== SHexCer 18:1;O2/22:0;O ==

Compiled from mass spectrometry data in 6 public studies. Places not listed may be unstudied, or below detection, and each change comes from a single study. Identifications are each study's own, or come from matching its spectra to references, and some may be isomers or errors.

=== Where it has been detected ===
  cerebrum (Mus musculus) — 2 studies
  intestinal lumen (Homo sapiens) — 1 study
  stool (Homo sapiens) — 1 study
  superior frontal grey matter (Homo sapiens) — 1 study
  superior frontal white matter (Homo sapiens) — 1 study
  superior parietal grey matter (Homo sapiens) — 1 study
  superior parietal white matter (Homo sapiens) — 1 study
  hippocampus (Homo sapiens) — 1 study
  brain (Mus musculus) — 1 study
  kidney (Mus musculus) — 1 study
  spinal cord (Mus musculus) — 1 study

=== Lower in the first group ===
  sulfatide deficiency vs control [cerebrum of adult CST fl/fl mice]: 2.2-fold (n=6)
  sulfatide deficiency vs control, both Trem2 knockout [cerebrum of adult CST fl/fl mice]: 2.2-fold (n=4)